Title: SLC38A10 Solute carrier family 38 member 10 in Canis lupus

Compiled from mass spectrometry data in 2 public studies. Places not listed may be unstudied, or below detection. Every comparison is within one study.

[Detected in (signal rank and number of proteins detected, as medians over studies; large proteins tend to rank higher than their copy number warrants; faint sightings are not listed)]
* cerebrospinal fluid [rank 570 of 1000 (1 study)]

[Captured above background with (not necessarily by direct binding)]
* claudin 1 pull-down vs GFP alone — anti-GFP pull-downs from MDCK-C7 cells expressing tagged human claudins or GFP — quantified only in Claudin 1 (n=4)
* claudin 10b pull-down vs GFP alone — anti-GFP pull-downs from MDCK-C7 cells expressing tagged human claudins or GFP — quantified only in Claudin 10b (n=4)
* claudin 15 pull-down vs GFP alone — anti-GFP pull-downs from MDCK-C7 cells expressing tagged human claudins or GFP — quantified only in Claudin 15 (n=4)
* claudin 18.2 pull-down vs GFP alone — anti-GFP pull-downs from MDCK-C7 cells expressing tagged human claudins or GFP — quantified only in Claudin 18.2 (n=4); this study has 2 more such comparisons

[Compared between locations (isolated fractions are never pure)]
* SEC fraction 3 (EV-enriched) vs intact CSF — pooled cerebrospinal fluid from dogs — 12-fold lower (n=3)
* SEC fraction 3 vs SEC fraction 5 — pooled cerebrospinal fluid from dogs — 19-fold lower (n=3)